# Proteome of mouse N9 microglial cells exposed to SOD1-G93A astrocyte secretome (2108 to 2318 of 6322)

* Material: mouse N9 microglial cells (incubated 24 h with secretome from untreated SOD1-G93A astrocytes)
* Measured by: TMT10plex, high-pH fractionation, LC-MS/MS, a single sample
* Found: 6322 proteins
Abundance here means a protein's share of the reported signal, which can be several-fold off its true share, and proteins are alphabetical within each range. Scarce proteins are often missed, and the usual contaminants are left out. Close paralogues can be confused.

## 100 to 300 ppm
* Abhd16a – Phosphatidylserine lipase ABHD16A
* Acox1 – Peroxisomal acyl-coenzyme A oxidase 1
* ADAM8 – Disintegrin and metalloproteinase domain-containing protein 8
* ADAM9 – Disintegrin and metalloproteinase domain-containing protein 9
* Adnp – Activity-dependent neuroprotector homeobox protein
* Adprh – ADP-ribosylhydrolase ARH1
* Adprs – ADP-ribosylhydrolase ARH3
* ADRBK1 – Protein-serine/threonine kinase
* AKAP13 – A-kinase anchor protein 13
* Aldh1b1 – Aldehyde dehydrogenase X, mitochondrial
* Aldh4a1 – Delta-1-pyrroline-5-carboxylate dehydrogenase, mitochondrial
* Alg2 – Alpha-1,3/1,6-mannosyltransferase ALG2
* Ank2 – Ankyrin-2
* Ankrd28 – Serine/threonine-protein phosphatase 6 regulatory ankyrin repeat subunit A
* Anln – Anillin
* Ano10 – Anoctamin-10
* Arfgef1 – Brefeldin A-inhibited guanine nucleotide-exchange protein 1
* Arhgap22 – Rho GTPase-activating protein 22
* ASAH1 – Acid ceramidase
* Ascc1 – Activating signal cointegrator 1 complex subunit 1
* Ate1 – Arginyl-tRNA--protein transferase 1
* Atg13 – Autophagy-related protein 13
* ATPIF1 – ATPase inhibitor, mitochondrial
* Bak1 – Bcl-2 homologous antagonist/killer
* Bckdhb – 2-oxoisovalerate dehydrogenase subunit beta, mitochondrial
* Bltp3b – Bridge-like lipid transfer protein family member 3B
* Brd2 – Bromodomain-containing protein 2
* CADM1 – Cell adhesion molecule 1
* Cand2 – Cullin-associated NEDD8-dissociated protein 2
* Capns1 – Calpain small subunit 1
* CASK – Peripheral plasma membrane protein CASK
* CCDC25 – Coiled-coil domain containing 25
* Cd9 – CD9 antigen
* Cdk5 – Cyclin-dependent kinase 5
* Cers5 – Ceramide synthase 5
* CHERP – Calcium homeostasis endoplasmic reticulum protein
* CHM – Rab proteins geranylgeranyltransferase component A 1
* Chmp1a – Charged multivesicular body protein 1a
* Ciapin1 – Anamorsin
* CLINT1 – Clathrin interactor 1
* Cnot10 – CCR4-NOT transcription complex subunit 10
* CRYZ – Quinone oxidoreductase
* Ctc1 – CST complex subunit CTC1
* CYTH4 – Cytohesin 4
* D2HGDH – D-2-hydroxyglutarate dehydrogenase, mitochondrial
* Ddhd2 – Triacylglycerol hydrolase DDHD2
* Ddx3y – ATP-dependent RNA helicase DDX3Y
* Denr – Density-regulated protein
* Dgke – Diacylglycerol kinase epsilon
* DIP2A – Disco-interacting protein 2 homolog A
* DNAJB12 – DnaJ (Hsp40) homolog, subfamily B, member 12, isoform CRA_d
* EHMT1 – Histone-lysine N-methyltransferase EHMT1
* Eipr1 – EARP and GARP complex-interacting protein 1
* Elmo2 – Engulfment and cell motility protein 2
* Emc8 – ER membrane protein complex subunit 8
* Eml3 – Echinoderm microtubule-associated protein-like 3
* Enoph1 – Enolase-phosphatase E1
* Eps15 – Epidermal growth factor receptor substrate 15
* ERGIC1 – 1200007D18Rik protein
* ERI1 – 3'-5' exoribonuclease 1
* Erlin2 – Erlin-2
* Ethe1 – Persulfide dioxygenase ETHE1, mitochondrial
* Exoc8 – Exocyst complex component 8
* EZH2 – Histone-lysine N-methyltransferase EZH2
* Fbxo38 – F-box only protein 38
* FDPS – Farnesyl pyrophosphate synthase
* FNTA – Protein farnesyltransferase/geranylgeranyltransferase type-1 subunit alpha
* Foxk1 – Forkhead box protein K1
* Frg1 – Protein FRG1
* Galm – Galactose mutarotase
* Galnt2 – Polypeptide N-acetylgalactosaminyltransferase 2
* Gatb – Glutamyl-tRNA(Gln) amidotransferase subunit B, mitochondrial
* Gcat – 2-amino-3-ketobutyrate coenzyme A ligase, mitochondrial
* Gclm – Glutamate--cysteine ligase regulatory subunit
* Get4 – Golgi to ER traffic protein 4 homolog
* GIT1 – ARF GTPase-activating protein GIT1
* GLYR1 – Putative oxidoreductase GLYR1
* Gns – N-acetylglucosamine-6-sulfatase
* Golga4 – Golgin subfamily A member 4
* GRIPAP1 – GRIP1-associated protein 1
* H1-2 – Histone H1.2
* HAGH – Hydroxyacylglutathione hydrolase, mitochondrial
* Hars2 – Histidine--tRNA ligase, mitochondrial
* Hmbs – Porphobilinogen deaminase
* Icam1 – Intercellular adhesion molecule 1
* Ints2 – Integrator complex subunit 2
* Iscu – Iron-sulfur cluster assembly enzyme ISCU
* Ist1 – IST1 homolog
* Itga6 – Integrin alpha-6
* Kif2c – Kinesin-like protein KIF2C
* Kif4 – Chromosome-associated kinesin KIF4
* LAMC1 – Laminin subunit gamma-1
* LASP1 – LIM and SH3 domain protein 1
* Lipa – Lysosomal acid lipase/cholesteryl ester hydrolase
* LLGL1 – Lethal(2) giant larvae protein homolog 1
* Lpcat1 – Lysophosphatidylcholine acyltransferase 1
* Lrp2 – Low-density lipoprotein receptor-related protein 2
* Lypla2 – Acyl-protein thioesterase 2
* Map7d1 – MAP7 domain-containing protein 1
* Mapk3 – Mitogen-activated protein kinase 3
* Mcts1 – Malignant T-cell-amplified sequence 1
* Mettl13 – eEF1A lysine and N-terminal methyltransferase
* Mien1 – Migration and invasion enhancer 1
* Mlkl – Mixed lineage kinase domain-like protein
* MPDZ – Multiple PDZ domain protein
* Mrm3 – rRNA methyltransferase 3, mitochondrial
* Mrpl13 – Large ribosomal subunit protein uL13m
* Mrpl15 – Large ribosomal subunit protein uL15m
* Mrpl22 – Large ribosomal subunit protein uL22m
* Mrpl45 – Large ribosomal subunit protein mL45
* Mrps26 – Small ribosomal subunit protein mS26
* Mrps6 – Small ribosomal subunit protein bS6m
* Mrps7 – Small ribosomal subunit protein uS7m
* Mtdh – Protein LYRIC
* Naa20 – N-alpha-acetyltransferase 20
* Naga – Alpha-N-acetylgalactosaminidase
* NAGLU – Alpha-N-acetylglucosaminidase
* Ndufa5 – NADH dehydrogenase [ubiquinone] 1 alpha subcomplex subunit 5
* Ndufb9 – NADH dehydrogenase [ubiquinone] 1 beta subcomplex subunit 9
* Ndufs3 – NADH dehydrogenase [ubiquinone] iron-sulfur protein 3, mitochondrial
* NELFCD – Negative elongation factor D
* Nfkb1 – Nuclear factor NF-kappa-B p105 subunit
* Nipsnap3b – Protein NipSnap homolog 3B
* Nptn – Neuroplastin
* Nt5c – 5'(3')-deoxyribonucleotidase, cytosolic type
* Nt5c3a – Cytosolic 5'-nucleotidase 3A
* Nudcd3 – NudC domain-containing protein 3
* OSBPL11 – Oxysterol-binding protein
* Otub1 – Ubiquitin thioesterase OTUB1
* Parp14 – Protein mono-ADP-ribosyltransferase PARP14
* Parp3 – Protein mono-ADP-ribosyltransferase PARP3
* Parp4 – Protein mono-ADP-ribosyltransferase PARP4
* Parp9 – Protein mono-ADP-ribosyltransferase PARP9
* PCNT – Pericentrin
* PFDN1 – Prefoldin 1
* Plrg1 – Pleiotropic regulator 1
* Plscr1 – Phospholipid scramblase 1
* PNPLA6 – Neuropathy target esterase
* PPA2 – Inorganic pyrophosphatase 2, mitochondrial
* Ppp1r21 – Protein phosphatase 1 regulatory subunit 21
* Prkaa1 – 5'-AMP-activated protein kinase catalytic subunit alpha-1
* Prmt7 – Protein arginine N-methyltransferase 7
* Psph – Phosphoserine phosphatase
* Ptgr1 – Prostaglandin reductase 1
* PYCARD – Apoptosis-associated speck-like protein containing CARD
* RAB11FIP5 – Rab11 family-interacting protein 5
* Rab7b – Ras-related protein Rab-7b
* Racgap1 – Rac GTPase-activating protein 1
* Rad21 – Double-strand-break repair protein rad21 homolog
* RANBP10 – Ran-binding protein 10
* RANBP9 – Ran-binding protein 9
* Rbm15 – RNA-binding protein 15
* Rdh11 – Retinol dehydrogenase 11
* Relch – Protein 2310035C23Rik
* Rexo2 – Oligoribonuclease, mitochondrial
* Rnf114 – E3 ubiquitin-protein ligase RNF114
* Rnf20 – E3 ubiquitin-protein ligase BRE1A
* RNF40 – E3 ubiquitin-protein ligase BRE1B
* Rpl37 – Large ribosomal subunit protein eL37
* Rps27a – Ubiquitin-ribosomal protein eS31 fusion protein
* Rtn3 – Reticulon-3
* Sbf1 – Myotubularin-related protein 5
* Sec22b – Vesicle-trafficking protein SEC22b
* Sec61a1 – Protein transport protein Sec61 subunit alpha isoform 1
* SERPINB9 – Protein Serpinb9
* Sh3bgrl – Adapter Sh3bgrl
* Slc25a1 – Tricarboxylate transport protein, mitochondrial
* SLC4A7 – Anion exchange protein
* Smad4 – Mothers against decapentaplegic homolog 4
* Smarcc1 – SWI/SNF complex subunit SMARCC1
* Snrpa1 – U2 small nuclear ribonucleoprotein A'
* SNTB2 – Beta-2-syntrophin
* SNX18 – Sorting nexin
* Spart – Spartin
* SRBD1 – S1 RNA-binding domain-containing protein 1
* SRRM1 – Serine/arginine repetitive matrix protein 1
* SRSF11 – Protein Srsf11
* SRSF4 – Serine/arginine-rich-splicing factor 4
* Stambp – STAM-binding protein
* Stk4 – Serine/threonine-protein kinase 4
* STRN3 – Striatin-3
* Sun2 – SUN domain-containing protein 2
* Syngr1 – Synaptogyrin-1
* SYVN1 – E3 ubiquitin-protein ligase synoviolin
* Tbl1xr1 – F-box-like/WD repeat-containing protein TBL1XR1
* TCEB1 – Transcription elongation factor B polypeptide 1
* Tefm – Transcription elongation factor, mitochondrial
* Thada – tRNA (32-2'-O)-methyltransferase regulator THADA
* Thoc6 – THO complex subunit 6 homolog
* Thoc7 – THO complex subunit 7 homolog
* TMCO1 – Transmembrane and coiled-coil domain-containing protein 1
* TMED7 – Protein Tmed7
* Tmod3 – Tropomodulin-3
* Tomm34 – Mitochondrial import receptor subunit TOM34
* TPD52L2 – Tumor protein D54
* Trappc12 – Trafficking protein particle complex subunit 12
* Trim47 – E3 ubiquitin-protein ligase TRIM47
* Trmt5 – tRNA (guanine(37)-N(1))-methyltransferase
* Ttc1 – Tetratricopeptide repeat protein 1
* Txndc9 – Thioredoxin domain-containing protein 9
* TXNRD3 – Thioredoxin reductase 3
* Ube2m – NEDD8-conjugating enzyme Ubc12
* UBE4A – Ubiquitin conjugation factor E4 A
* Ubl4a – Ubiquitin-like protein 4A
* Usp10 – Ubiquitin carboxyl-terminal hydrolase 10
* Vps52 – Vacuolar protein sorting-associated protein 52 homolog
* Ythdc1 – YTH domain-containing protein 1
* Yy1 – Transcriptional repressor protein YY1
* ZCCHC11 – Terminal uridylyltransferase 4
* Zfp800 – MCG12507, isoform CRA_a
* Znf330 – Zinc finger protein 330